**rplB – Large ribosomal subunit protein uL2, Klebsiella pneumoniae**

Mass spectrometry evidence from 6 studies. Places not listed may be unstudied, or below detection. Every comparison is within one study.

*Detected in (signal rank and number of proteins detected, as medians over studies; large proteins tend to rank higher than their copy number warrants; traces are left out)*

cultured cells: rank 48 of 1700 (5 studies, 14 to 520)
macrophages (Mus musculus with Cryptococcus neoformans with Klebsiella pneumoniae): rank 1800 of 5800 (1 study)
macrophages (Mus musculus with Klebsiella pneumoniae): rank 2900 of 6400 (1 study)

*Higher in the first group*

cultured Klebsiella pneumoniae multi-drug resistant clinical isolate KC32 cells grown in LB broth | lyophilized vs flash-frozen cell pellets before bead-beating | 17-fold (n=5)
cultured Klebsiella pneumoniae multi-drug resistant clinical isolate KC89 cells grown in LB broth | lyophilized vs flash-frozen cell pellets before bead-beating | 65-fold (n=3)